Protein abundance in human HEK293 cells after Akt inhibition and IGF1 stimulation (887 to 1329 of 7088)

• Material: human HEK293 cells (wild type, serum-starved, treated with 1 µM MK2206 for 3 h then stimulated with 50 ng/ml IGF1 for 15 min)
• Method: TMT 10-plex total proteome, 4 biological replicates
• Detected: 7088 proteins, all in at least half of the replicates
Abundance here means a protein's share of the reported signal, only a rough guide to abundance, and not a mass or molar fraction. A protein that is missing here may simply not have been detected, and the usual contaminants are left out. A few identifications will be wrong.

PM20D2 (Xaa-Arg dipeptidase): 0.029%; SRP14 (Signal recognition particle 14 kDa protein): 0.029%; KDM1A (Lysine-specific histone demethylase 1A): 0.029%; GSS (Glutathione synthetase): 0.029%; UGGT1 (UDP-glucose:glycoprotein glucosyltransferase 1): 0.029%; EIF2B4 (Translation initiation factor eIF2B subunit delta): 0.029%; PHF6 (PHD finger protein 6): 0.029%; APEH (Acylamino-acid-releasing enzyme): 0.029%; DNTTIP2 (Deoxynucleotidyltransferase terminal-interacting protein 2): 0.029%; SACM1L (Phosphatidylinositol-3-phosphatase SAC1): 0.029%; SEPTIN11 (Septin-11): 0.029%; RBM22 (Pre-mRNA-splicing factor RBM22): 0.029%; ADH5 (Alcohol dehydrogenase class-3): 0.029%; ARGLU1 (Arginine and glutamate-rich protein 1): 0.029%; PTGES3 (Prostaglandin E synthase 3): 0.029%; SMARCC2 (SWI/SNF complex subunit SMARCC2): 0.028%; ATP5F1C (ATP synthase F(1) complex subunit gamma, mitochondrial): 0.028%; POLR3B (DNA-directed RNA polymerase III subunit RPC2): 0.028%; GPD2 (Glycerol-3-phosphate dehydrogenase, mitochondrial): 0.028%; ZRANB2 (Zinc finger Ran-binding domain-containing protein 2): 0.028%; AGPS (Alkyldihydroxyacetonephosphate synthase, peroxisomal): 0.028%; NAP1L4 (Nucleosome assembly protein 1-like 4): 0.028%; TRIP13 (Pachytene checkpoint protein 2 homolog): 0.028%; SLC25A11 (Mitochondrial 2-oxoglutarate/malate carrier protein): 0.028%; FANCD2 (Fanconi anemia group D2 protein): 0.028%.
CD2AP (CD2-associated protein): 0.028%; FAM120A (Constitutive coactivator of PPAR-gamma-like protein 1): 0.028%; UBE2K (Ubiquitin-conjugating enzyme E2 K): 0.028%; RPL32 (Large ribosomal subunit protein eL32): 0.028%; COX4I1 (Cytochrome c oxidase subunit 4 isoform 1, mitochondrial): 0.028%; HMGN1 (Non-histone chromosomal protein HMG-14): 0.028%; RRP1 (Ribosomal RNA processing protein 1 homolog A): 0.028%; HADH (Hydroxyacyl-coenzyme A dehydrogenase, mitochondrial): 0.028%; SRSF7 (Serine/arginine-rich splicing factor 7): 0.028%; TSR1 (Pre-rRNA-processing protein TSR1 homolog): 0.028%; RAB6A (Ras-related protein Rab-6A): 0.028%; ACOT7 (Cytosolic acyl coenzyme A thioester hydrolase): 0.028%; TAF15 (TATA-binding protein-associated factor 2N): 0.028%; ATM (Serine-protein kinase ATM): 0.028%; S100A11 (Protein S100-A11): 0.028%; SPTBN2 (Spectrin beta chain, non-erythrocytic 2): 0.028%; RPS20 (Small ribosomal subunit protein uS10): 0.028%; PPP1CA (Serine/threonine-protein phosphatase PP1-alpha catalytic subunit): 0.028%; G6PD (Glucose-6-phosphate 1-dehydrogenase): 0.028%; DUT (Deoxyuridine 5'-triphosphate nucleotidohydrolase, mitochondrial): 0.028%; DHX36 (ATP-dependent DNA/RNA helicase DHX36): 0.028%; RPL36A (Large ribosomal subunit protein eL42): 0.028%; EDF1 (Endothelial differentiation-related factor 1): 0.028%; XPNPEP1 (Xaa-Pro aminopeptidase 1): 0.027%; BRD2 (Bromodomain-containing protein 2): 0.027%.
NEK9 (Serine/threonine-protein kinase Nek9): 0.027%; CBX5 (Chromobox protein homolog 5): 0.027%; ATRX (Transcriptional regulator ATRX): 0.027%; ACTR2 (Actin-related protein 2): 0.027%; MCMBP (Mini-chromosome maintenance complex-binding protein): 0.027%; SMG1 (Serine/threonine-protein kinase SMG1): 0.027%; G3BP1 (Ras GTPase-activating protein-binding protein 1): 0.027%; SNRPB/SNRPN (Small nuclear ribonucleoprotein-associated proteins B and B'): 0.027%; EML4 (Echinoderm microtubule-associated protein-like 4): 0.027%; TJP1 (Tight junction protein 1): 0.027%; WAPL (Wings apart-like protein homolog): 0.027%; KRI1 (Protein KRI1 homolog): 0.027%; ELAC2 (Zinc phosphodiesterase ELAC protein 2): 0.027%; PCMT1 (Protein-L-isoaspartate(D-aspartate) O-methyltransferase): 0.027%; ATXN10 (Ataxin-10): 0.027%; NUP107 (Nuclear pore complex protein Nup107): 0.027%; NCKAP1 (Nck-associated protein 1): 0.027%; HBS1L (HBS1-like protein): 0.027%; LYAR (Cell growth-regulating nucleolar protein): 0.027%; SRCAP (Helicase SRCAP): 0.027%; PPIH (Peptidyl-prolyl cis-trans isomerase H): 0.027%; PMPCB (Mitochondrial-processing peptidase subunit beta): 0.027%; CIP2A (Protein CIP2A): 0.027%; GSTM3 (Glutathione S-transferase Mu 3): 0.027%; TBL3 (Transducin beta-like protein 3): 0.027%.
PDCD5 (Programmed cell death protein 5): 0.027%; DNAJC9 (DnaJ homolog subfamily C member 9): 0.027%; LUC7L3 (Luc7-like protein 3): 0.027%; ARHGEF2 (Rho guanine nucleotide exchange factor 2): 0.027%; POLD3 (DNA polymerase delta subunit 3): 0.027%; BRIX1 (Ribosome biogenesis protein BRX1 homolog): 0.027%; PLCG1 (1-phosphatidylinositol 4,5-bisphosphate phosphodiesterase gamma-1): 0.027%; POGZ (Pogo transposable element with ZNF domain): 0.027%; MYCBP2 (E3 ubiquitin-protein ligase MYCBP2): 0.027%; RPL18 (Large ribosomal subunit protein eL18): 0.027%; AP3D1 (AP-3 complex subunit delta-1): 0.027%; ILKAP (Integrin-linked kinase-associated serine/threonine phosphatase 2C): 0.027%; CTBP2 (C-terminal-binding protein 2): 0.027%; RPL36 (Large ribosomal subunit protein eL36): 0.027%; CAST (Calpastatin): 0.027%; EIF3G (Eukaryotic translation initiation factor 3 subunit G): 0.027%; PSMD8 (26S proteasome non-ATPase regulatory subunit 8): 0.027%; SMU1 (WD40 repeat-containing protein SMU1): 0.027%; XPOT (Exportin-T): 0.027%; TBC1D4 (TBC1 domain family member 4): 0.027%; SLC25A5 (ADP/ATP translocase 2): 0.027%; WDR36 (WD repeat-containing protein 36): 0.027%; RPS24 (Small ribosomal subunit protein eS24): 0.027%; ZC3H11A (Zinc finger CCCH domain-containing protein 11A): 0.027%; TBCE (Tubulin-specific chaperone E): 0.027%.
BIRC6 (Dual E2 ubiquitin-conjugating enzyme/E3 ubiquitin-protein ligase BIRC6): 0.027%; NFXL1 (NF-X1-type zinc finger protein NFXL1): 0.026%; RAB3GAP2 (Rab3 GTPase-activating protein non-catalytic subunit): 0.026%; EPB41 (Protein 4.1): 0.026%; DDX50 (ATP-dependent RNA helicase DDX50): 0.026%; PAK2 (Serine/threonine-protein kinase PAK 2): 0.026%; UAP1 (UDP-N-acetylhexosamine pyrophosphorylase): 0.026%; BUB1B (Mitotic checkpoint serine/threonine-protein kinase BUB1 beta): 0.026%; PRPS1 (Ribose-phosphate pyrophosphokinase 1): 0.026%; SCAF8 (SR-related and CTD-associated factor 8): 0.026%; EXOC2 (Exocyst complex component 2): 0.026%; TELO2 (Telomere length regulation protein TEL2 homolog): 0.026%; ADNP (Activity-dependent neuroprotector homeobox protein): 0.026%; TUBB (Tubulin beta chain): 0.026%; SEC23IP (SEC23-interacting protein): 0.026%; SURF6 (Surfeit locus protein 6): 0.026%; PITRM1 (Presequence protease, mitochondrial): 0.026%; ENAH (Protein enabled homolog): 0.026%; TRMT1 (tRNA (guanine(26)-N(2))-dimethyltransferase): 0.026%; PNP (Purine nucleoside phosphorylase): 0.026%; KPNA2 (Importin subunit alpha-1): 0.026%; MPHOSPH10 (U3 small nucleolar ribonucleoprotein protein MPP10): 0.026%; PFKM (ATP-dependent 6-phosphofructokinase, muscle type): 0.026%; TOR1AIP1 (Torsin-1A-interacting protein 1): 0.026%; GTF3C4 (General transcription factor 3C polypeptide 4): 0.026%.
HERC2 (E3 ubiquitin-protein ligase HERC2): 0.026%; SMC5 (Structural maintenance of chromosomes protein 5): 0.026%; GPS1 (COP9 signalosome complex subunit 1): 0.026%; RTF1 (RNA polymerase-associated protein RTF1 homolog): 0.026%; ERO1A (ERO1-like protein alpha): 0.026%; DDX6 (Probable ATP-dependent RNA helicase DDX6): 0.026%; REXO4 (RNA exonuclease 4): 0.026%; RBM15 (RNA-binding protein 15): 0.026%; NSD2 (Histone-lysine N-methyltransferase NSD2): 0.026%; ANP32B (Acidic leucine-rich nuclear phosphoprotein 32 family member B): 0.026%; SRSF11 (Serine/arginine-rich splicing factor 11): 0.026%; EIF2B1 (Translation initiation factor eIF2B subunit alpha): 0.026%; SRP9 (Signal recognition particle 9 kDa protein): 0.026%; HTT (Huntingtin): 0.026%; ATP5PD (ATP synthase peripheral stalk subunit d, mitochondrial): 0.026%; SNRPA1 (U2 small nuclear ribonucleoprotein A'): 0.026%; DBN1 (Drebrin): 0.026%; SH3GLB1 (Endophilin-B1): 0.026%; DNAJC13 (DnaJ homolog subfamily C member 13): 0.026%; CKAP2 (Cytoskeleton-associated protein 2): 0.026%; PCM1 (Pericentriolar material 1 protein): 0.026%; GATD3 (Glutamine amidotransferase-like class 1 domain-containing protein 3, mitochondrial): 0.025%; SEC63 (Translocation protein SEC63 homolog): 0.025%; RPS6KA3 (Ribosomal protein S6 kinase alpha-3): 0.025%; PPP2R5D (Serine/threonine-protein phosphatase 2A 56 kDa regulatory subunit delta isoform): 0.025%.
HDAC1 (Histone deacetylase 1): 0.025%; KPNA1 (Importin subunit alpha-5): 0.025%; CMBL (Carboxymethylenebutenolidase homolog): 0.025%; ETFB (Electron transfer flavoprotein subunit beta): 0.025%; CAB39 (Calcium-binding protein 39): 0.025%; OGA (Protein O-GlcNAcase): 0.025%; PCNP (PEST proteolytic signal-containing nuclear protein): 0.025%; IK (Protein Red): 0.025%; ANLN (Anillin): 0.025%; BTAF1 (TATA-binding protein-associated factor 172): 0.025%; ANXA4 (Annexin A4): 0.025%; GLG1 (Golgi apparatus protein 1): 0.025%; ZC3H7A (Zinc finger CCCH domain-containing protein 7A): 0.025%; DYNC1I2 (Cytoplasmic dynein 1 intermediate chain 2): 0.025%; MTA1 (Metastasis-associated protein MTA1): 0.025%; NAA25 (N-alpha-acetyltransferase 25, NatB auxiliary subunit): 0.025%; SLTM (SAFB-like transcription modulator): 0.025%; PRC1 (Protein regulator of cytokinesis 1): 0.025%; ELP1 (Elongator complex protein 1): 0.025%; YY1 (Transcriptional repressor protein YY1): 0.025%; GATAD2B (Transcriptional repressor p66-beta): 0.025%; MYL12A/MYL12B/MYL9 (Myosin regulatory light chain 12A): 0.025%; UTP15 (U3 small nucleolar RNA-associated protein 15 homolog): 0.025%; PPIE (Peptidyl-prolyl cis-trans isomerase E): 0.025%; CTR9 (RNA polymerase-associated protein CTR9 homolog): 0.025%.
EPB41L3 (Band 4.1-like protein 3): 0.025%; STAU1 (Double-stranded RNA-binding protein Staufen homolog 1): 0.025%; CPS1 (Carbamoyl-phosphate synthase [ammonia], mitochondrial): 0.025%; PUM1 (Pumilio homolog 1): 0.025%; SUGT1 (Protein SGT1 homolog): 0.025%; SRSF6 (Serine/arginine-rich splicing factor 6): 0.025%; UQCRC2 (Cytochrome b-c1 complex subunit 2, mitochondrial): 0.025%; ECH1 (Delta(3,5)-Delta(2,4)-dienoyl-CoA isomerase, mitochondrial): 0.025%; RPRD2 (Regulation of nuclear pre-mRNA domain-containing protein 2): 0.025%; FERMT2 (Fermitin family homolog 2): 0.025%; ASPH (Aspartyl/asparaginyl beta-hydroxylase): 0.025%; ERC1 (ELKS/Rab6-interacting/CAST family member 1): 0.025%; MAD1L1 (Mitotic spindle assembly checkpoint protein MAD1): 0.025%; SCAF11 (Protein SCAF11): 0.025%; AIMP1 (Aminoacyl tRNA synthase complex-interacting multifunctional protein 1): 0.025%; CYFIP1 (Cytoplasmic FMR1-interacting protein 1): 0.025%; FDPS (Farnesyl pyrophosphate synthase): 0.025%; TBRG4 (FAST kinase domain-containing protein 4): 0.025%; NCOA5 (Nuclear receptor coactivator 5): 0.025%; CDK11B (Cyclin-dependent kinase 11B): 0.025%; HSDL2 (Hydroxysteroid dehydrogenase-like protein 2): 0.025%; CNP (2',3'-cyclic-nucleotide 3'-phosphodiesterase): 0.024%; TPD52L2 (Tumor protein D54): 0.024%; NXF1 (Nuclear RNA export factor 1): 0.024%; ECI1 (Enoyl-CoA delta isomerase 1, mitochondrial): 0.024%.
BLMH (Bleomycin hydrolase): 0.024%; SLFN11 (Schlafen family member 11): 0.024%; PYGB (Glycogen phosphorylase, brain form): 0.024%; DDOST (Dolichyl-diphosphooligosaccharide--protein glycosyltransferase 48 kDa subunit): 0.024%; CHMP2B (Charged multivesicular body protein 2b): 0.024%; FKBP10 (Peptidyl-prolyl cis-trans isomerase FKBP10): 0.024%; DNAAF5 (Dynein axonemal assembly factor 5): 0.024%; PAPSS1 (Bifunctional 3'-phosphoadenosine 5'-phosphosulfate synthase 1): 0.024%; POLDIP3 (Polymerase delta-interacting protein 3): 0.024%; COLGALT1 (Procollagen galactosyltransferase 1): 0.024%; NIBAN2 (Protein Niban 2): 0.024%; PDLIM1 (PDZ and LIM domain protein 1): 0.024%; SMARCAD1 (SWI/SNF-related matrix-associated actin-dependent regulator of chromatin subfamily A containing DEAD/H box 1): 0.024%; RAD21 (Double-strand-break repair protein rad21 homolog): 0.024%; SAP18 (Histone deacetylase complex subunit SAP18): 0.024%; RABEP1 (Rab GTPase-binding effector protein 1): 0.024%; NAP1L1 (Nucleosome assembly protein 1-like 1): 0.024%; BCL2L2/PABPN1 (Bcl-2-like protein 2): 0.024%; ESF1 (ESF1 homolog): 0.024%; NUP210 (Nuclear pore membrane glycoprotein 210): 0.024%; PRDX3 (Thioredoxin-dependent peroxide reductase, mitochondrial): 0.024%; CLPX (ATP-dependent clpX-like chaperone, mitochondrial): 0.024%; SDHB (Succinate dehydrogenase [ubiquinone] iron-sulfur subunit, mitochondrial): 0.024%; UBE3A (Ubiquitin-protein ligase E3A): 0.024%; SGTA (Small glutamine-rich tetratricopeptide repeat-containing protein alpha): 0.024%.
ABCD3 (ATP-binding cassette sub-family D member 3): 0.024%; NDUFA4 (Cytochrome c oxidase subunit NDUFA4): 0.024%; DFFA (DNA fragmentation factor subunit alpha): 0.024%; CRYZ (Quinone oxidoreductase): 0.024%; SCFD1 (Sec1 family domain-containing protein 1): 0.024%; PLXNB2 (Plexin-B2): 0.024%; COPS2 (COP9 signalosome complex subunit 2): 0.024%; SNX1 (Sorting nexin-1): 0.024%; TNKS1BP1 (182 kDa tankyrase-1-binding protein): 0.024%; CHERP (Calcium homeostasis endoplasmic reticulum protein): 0.024%; BOP1 (Ribosome biogenesis protein BOP1): 0.024%; DUS3L (tRNA-dihydrouridine(47) synthase [NAD(P)(+)]-like): 0.024%; PPAT (Amidophosphoribosyltransferase): 0.024%; AFG2A (ATPase family gene 2 protein homolog A): 0.024%; MYO18A (Unconventional myosin-XVIIIa): 0.024%; POLR3A (DNA-directed RNA polymerase III subunit RPC1): 0.024%; TPX2 (Targeting protein for Xklp2): 0.024%; SIN3A (Paired amphipathic helix protein Sin3a): 0.024%; DHX16 (Pre-mRNA-splicing factor ATP-dependent RNA helicase DHX16): 0.024%; HAT1 (Histone acetyltransferase type B catalytic subunit): 0.024%; ESD (S-formylglutathione hydrolase): 0.024%; INTS3 (Integrator complex subunit 3): 0.024%; PLRG1 (Pleiotropic regulator 1): 0.024%; LIG1 (DNA ligase 1): 0.024%; ARPC1A (Actin-related protein 2/3 complex subunit 1A): 0.024%.
HMGB3 (High mobility group protein B3): 0.024%; SEC23A (Protein transport protein Sec23A): 0.024%; NMT1 (Glycylpeptide N-tetradecanoyltransferase 1): 0.024%; NAA50 (N-alpha-acetyltransferase 50): 0.024%; GLUL (Glutamine synthetase): 0.024%; EIF2A (Eukaryotic translation initiation factor 2A): 0.024%; CYCS (Cytochrome c): 0.024%; MAZ (Myc-associated zinc finger protein): 0.023%; BTF3 (Transcription factor BTF3): 0.023%; NCAPH (Condensin complex subunit 2): 0.023%; SNX9 (Sorting nexin-9): 0.023%; ZNF598 (E3 ubiquitin-protein ligase ZNF598): 0.023%; CNN3 (Calponin-3): 0.023%; ANXA11 (Annexin A11): 0.023%; XAB2 (Pre-mRNA-splicing factor SYF1): 0.023%; PPIG (Peptidyl-prolyl cis-trans isomerase G): 0.023%; PHF5A (PHD finger-like domain-containing protein 5A): 0.023%; UTP6 (U3 small nucleolar RNA-associated protein 6 homolog): 0.023%; INCENP (Inner centromere protein): 0.023%; RPS14 (Small ribosomal subunit protein uS11): 0.023%; NEMF (Ribosome quality control complex subunit NEMF): 0.023%; ROCK1 (Rho-associated protein kinase 1): 0.023%; CMTR1 (Cap-specific mRNA (nucleoside-2'-O-)-methyltransferase 1): 0.023%; MON2 (Protein MON2 homolog): 0.023%; PAPOLA (Poly(A) polymerase alpha): 0.023%.
ACTR1A (Alpha-centractin): 0.023%; YTHDF2 (YTH domain-containing family protein 2): 0.023%; DDX10 (Probable ATP-dependent RNA helicase DDX10): 0.023%; STXBP3 (Syntaxin-binding protein 3): 0.023%; SEC16A (Protein transport protein Sec16A): 0.023%; RABL6 (Rab-like protein 6): 0.023%; CRNKL1 (Crooked neck-like protein 1): 0.023%; GGCT (Gamma-glutamylcyclotransferase): 0.023%; SUCLA2 (Succinate--CoA ligase [ADP-forming] subunit beta, mitochondrial): 0.023%; UGDH (UDP-glucose 6-dehydrogenase): 0.023%; NELFB (Negative elongation factor B): 0.023%; LAS1L (Ribosomal biogenesis protein LAS1L): 0.023%; TASOR (Protein TASOR): 0.023%; ATP5PO (ATP synthase peripheral stalk subunit OSCP, mitochondrial): 0.023%; PPAN (Suppressor of SWI4 1 homolog): 0.023%; NDUFA10 (NADH dehydrogenase [ubiquinone] 1 alpha subcomplex subunit 10, mitochondrial): 0.023%; METAP2 (Methionine aminopeptidase 2): 0.023%; TRIP12 (E3 ubiquitin-protein ligase TRIP12): 0.023%; CTNNBL1 (Beta-catenin-like protein 1): 0.023%; GRWD1 (Glutamate-rich WD repeat-containing protein 1): 0.023%; DYNC1LI2 (Cytoplasmic dynein 1 light intermediate chain 2): 0.023%; SKP1 (S-phase kinase-associated protein 1): 0.023%; MPRIP (Myosin phosphatase Rho-interacting protein): 0.023%; OSBPL8 (Oxysterol-binding protein-related protein 8): 0.023%; EIF4H (Eukaryotic translation initiation factor 4H): 0.023%.
DENR (Density-regulated protein): 0.023%; NUP54 (Nucleoporin p54): 0.023%; VDAC3 (Non-selective voltage-gated ion channel VDAC3): 0.023%; RBM4 (RNA-binding protein 4): 0.023%; TLE3 (Transducin-like enhancer protein 3): 0.023%; TEX10 (Testis-expressed protein 10): 0.023%; WDR33 (pre-mRNA 3' end processing protein WDR33): 0.023%; TXNDC5 (Thioredoxin domain-containing protein 5): 0.023%; SCML2 (Sex comb on midleg-like protein 2): 0.023%; AQR (RNA helicase aquarius): 0.023%; PTK7 (Inactive tyrosine-protein kinase 7): 0.023%; MOGS (Mannosyl-oligosaccharide glucosidase): 0.023%; ACSL3 (Fatty acid CoA ligase Acsl3): 0.023%; RCN1 (Reticulocalbin-1): 0.023%; UBR7 (Putative E3 ubiquitin-protein ligase UBR7): 0.023%; ACO1 (Cytoplasmic aconitate hydratase): 0.023%; TBC1D15 (TBC1 domain family member 15): 0.023%; OGT (UDP-N-acetylglucosamine--peptide N-acetylglucosaminyltransferase 110 kDa subunit): 0.023%; WDR12 (Ribosome biogenesis protein WDR12): 0.022%; PPIL1 (Peptidyl-prolyl cis-trans isomerase-like 1): 0.022%; MMUT (Methylmalonyl-CoA mutase, mitochondrial): 0.022%; UGP2 (UTP--glucose-1-phosphate uridylyltransferase): 0.022%; GLRX3 (Glutaredoxin-3): 0.022%; FARSA (Phenylalanine--tRNA ligase alpha subunit): 0.022%; PSMA5 (Proteasome subunit alpha type-5): 0.022%.
RNF20 (E3 ubiquitin-protein ligase BRE1A): 0.022%; PCBP1 (Poly(rC)-binding protein 1): 0.022%; ZC3H13 (Zinc finger CCCH domain-containing protein 13): 0.022%; DDX41 (Probable ATP-dependent RNA helicase DDX41): 0.022%; RFC5 (Replication factor C subunit 5): 0.022%; CPSF2 (Cleavage and polyadenylation specificity factor subunit 2): 0.022%; YARS2 (Tyrosine--tRNA ligase, mitochondrial): 0.022%; KIFC1 (Kinesin-like protein KIFC1): 0.022%; HSD17B10 (3-hydroxyacyl-CoA dehydrogenase type-2): 0.022%; RAI14 (Ankycorbin): 0.022%; CARS1 (Cysteine--tRNA ligase, cytoplasmic): 0.022%; CLIP1 (CAP-Gly domain-containing linker protein 1): 0.022%; DST (Dystonin): 0.022%; PLCB3 (1-phosphatidylinositol 4,5-bisphosphate phosphodiesterase beta-3): 0.022%; ATP5PB (ATP synthase peripheral stalk subunit b, mitochondrial): 0.022%; U2AF2 (Splicing factor U2AF 65 kDa subunit): 0.022%; TSN (Translin): 0.022%; FNDC3A (Fibronectin type-III domain-containing protein 3A): 0.022%; BPNT1 (3'(2'),5'-bisphosphate nucleotidase 1): 0.022%; MRPS27 (Small ribosomal subunit protein mS27): 0.022%; RPRD1B (Regulation of nuclear pre-mRNA domain-containing protein 1B): 0.022%; CORO7 (Coronin-7): 0.022%; NCAM1 (Neural cell adhesion molecule 1): 0.022%; FOXK1 (Forkhead box protein K1): 0.022%; KPNA4 (Importin subunit alpha-3): 0.022%.
WDR70 (WD repeat-containing protein 70): 0.022%; AGK (Acylglycerol kinase, mitochondrial): 0.022%; YTHDC1 (YTH domain-containing protein 1): 0.022%; BRD4 (Bromodomain-containing protein 4): 0.022%; CAPN2 (Calpain-2 catalytic subunit): 0.022%; DNAJA1 (DnaJ homolog subfamily A member 1): 0.022%; ATP6V1B2 (V-type proton ATPase subunit B, brain isoform): 0.022%; PITPNA (Phosphatidylinositol transfer protein alpha isoform): 0.022%; CLIC1 (Chloride intracellular channel protein 1): 0.022%; APMAP (Adipocyte plasma membrane-associated protein): 0.022%; ABCF2 (ATP-binding cassette sub-family F member 2): 0.022%; PPID (Peptidyl-prolyl cis-trans isomerase D): 0.022%; SRSF2 (Serine/arginine-rich splicing factor 2): 0.022%; PPP1R10 (Serine/threonine-protein phosphatase 1 regulatory subunit 10): 0.022%; KMT2A (Histone-lysine N-methyltransferase 2A): 0.022%; ARID1A (AT-rich interactive domain-containing protein 1A): 0.022%; OSBP (Oxysterol-binding protein 1): 0.022%; AP2M1 (AP-2 complex subunit mu): 0.022%; ARHGEF7 (Rho guanine nucleotide exchange factor 7): 0.022%; LSS (Lanosterol synthase): 0.022%; MEPCE (7SK snRNA methylphosphate capping enzyme): 0.022%; TIAL1 (Nucleolysin TIAR): 0.022%; MAP2K2 (Dual specificity mitogen-activated protein kinase kinase 2): 0.022%; PSMB5 (Proteasome subunit beta type-5): 0.022%; PPWD1 (Peptidylprolyl isomerase domain and WD repeat-containing protein 1): 0.022%.
NOL8 (Nucleolar protein 8): 0.022%; WDR75 (WD repeat-containing protein 75): 0.022%; PPIF (Peptidyl-prolyl cis-trans isomerase F, mitochondrial): 0.022%; STT3B (Dolichyl-diphosphooligosaccharide--protein glycosyltransferase subunit STT3B): 0.022%; ACTN1 (Alpha-actinin-1): 0.022%; NDUFV1 (NADH dehydrogenase [ubiquinone] flavoprotein 1, mitochondrial): 0.022%; KIF2C (Kinesin-like protein KIF2C): 0.021%; TARS2 (Threonine--tRNA ligase, mitochondrial): 0.021%; GLS (Glutaminase kidney isoform, mitochondrial): 0.021%; STOML2 (Stomatin-like protein 2, mitochondrial): 0.021%; NCAPG2 (Condensin-2 complex subunit G2): 0.021%; UQCRC1 (Cytochrome b-c1 complex subunit 1, mitochondrial): 0.021%; EIF2AK2 (Interferon-induced, double-stranded RNA-activated protein kinase): 0.021%; HELLS (Lymphoid-specific helicase): 0.021%; EWSR1 (RNA-binding protein EWS): 0.021%; POR (NADPH--cytochrome P450 reductase): 0.021%; PSMB7 (Proteasome subunit beta type-7): 0.021%; SNX5 (Sorting nexin-5): 0.021%; DDX24 (ATP-dependent RNA helicase DDX24): 0.021%; RNMT (mRNA cap guanine-N(7) methyltransferase): 0.021%; CALD1 (Caldesmon): 0.021%; TNPO3 (Transportin-3): 0.021%; DARS2 (Aspartate--tRNA ligase, mitochondrial): 0.021%; RBM5 (RNA-binding protein 5): 0.021%; MIF (Macrophage migration inhibitory factor): 0.021%.
AKR7A2 (Aflatoxin B1 aldehyde reductase member 2): 0.021%; CIAPIN1 (Anamorsin): 0.021%; ERP29 (Endoplasmic reticulum resident protein 29): 0.021%; FMR1 (Fragile X messenger ribonucleoprotein 1): 0.021%; UPF3B (Regulator of nonsense transcripts 3B): 0.021%; CNOT3 (CCR4-NOT transcription complex subunit 3): 0.021%; PRPF38B (Pre-mRNA-splicing factor 38B): 0.021%; SNRPB2 (U2 small nuclear ribonucleoprotein B''): 0.021%; CSK (Tyrosine-protein kinase CSK): 0.021%; DNAJB1 (DnaJ homolog subfamily B member 1): 0.021%; NAA10 (N-alpha-acetyltransferase 10): 0.021%; BYSL (Bystin): 0.021%; PPP6C (Serine/threonine-protein phosphatase 6 catalytic subunit): 0.021%; PRRC2B (Protein PRRC2B): 0.021%; MRPS9 (Small ribosomal subunit protein uS9m): 0.021%; ARID1B (AT-rich interactive domain-containing protein 1B): 0.021%; RAP1B/RAP1BL (Ras-related protein Rap-1b): 0.021%; MRPL11 (Large ribosomal subunit protein uL11m): 0.021%; CTCF (Transcriptional repressor CTCF): 0.021%; CHORDC1 (Cysteine and histidine-rich domain-containing protein 1): 0.021%; ABCF3 (ATP-binding cassette sub-family F member 3): 0.021%; PSMD4 (26S proteasome non-ATPase regulatory subunit 4): 0.021%; DRG1 (Developmentally-regulated GTP-binding protein 1): 0.021%; PIN4 (Peptidyl-prolyl cis-trans isomerase NIMA-interacting 4): 0.021%; EIF3M (Eukaryotic translation initiation factor 3 subunit M): 0.021%.
ATP1B3 (Sodium/potassium-transporting ATPase subunit beta-3): 0.021%; RBM6 (RNA-binding protein 6): 0.021%; KCTD12 (BTB/POZ domain-containing protein KCTD12): 0.021%; DCAF1 (DDB1- and CUL4-associated factor 1): 0.021%; RPS25 (Small ribosomal subunit protein eS25): 0.021%; SEC22B (Vesicle-trafficking protein SEC22b): 0.021%; PARD3 (Partitioning defective 3 homolog): 0.021%; BCOR (BCL-6 corepressor): 0.021%; NSFL1C (NSFL1 cofactor p47): 0.021%; MRPL37 (Large ribosomal subunit protein mL37): 0.021%; PRKCD (Protein kinase C delta type): 0.021%; GOPC (Golgi-associated PDZ and coiled-coil motif-containing protein): 0.021%; RPL27A (Large ribosomal subunit protein uL15): 0.021%; RABGAP1 (Rab GTPase-activating protein 1): 0.021%; RBM17 (Splicing factor 45): 0.021%; RAB11B/RAB11A (Ras-related protein Rab-11B): 0.021%; RFC2 (Replication factor C subunit 2): 0.021%; RBM12B (RNA-binding protein 12B): 0.021%.